**Probable aminotransferase (PA3798) in Pseudomonas aeruginosa [Q9HXJ9]**

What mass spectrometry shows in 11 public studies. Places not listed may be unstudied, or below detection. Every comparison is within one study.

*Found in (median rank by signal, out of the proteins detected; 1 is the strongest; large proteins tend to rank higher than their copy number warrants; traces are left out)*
cultured cells (Pseudomonas aeruginosa with Pseudomonas phage WCHPA-P1)  no. 1100 of 3400 (1 study)
cultured cells  no. 1000 of 2800 (9 studies, middle half 880 to 1100)
cultured cells (Pseudomonas aeruginosa with Pseudomonas phage phiKZ)  no. 1100 of 3000 (2 studies, 1100 to 1200)
intracellular in epithelial cells (Pseudomonas aeruginosa with Homo sapiens)  no. 2100 of 4200 (1 study)

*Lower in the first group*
Pseudomonas aeruginosa clinical isolate LESB58 grown in cation-adjusted Mueller-Hinton broth; carbenicillin (4 h) vs untreated 4 h control: 1.7x (n=4)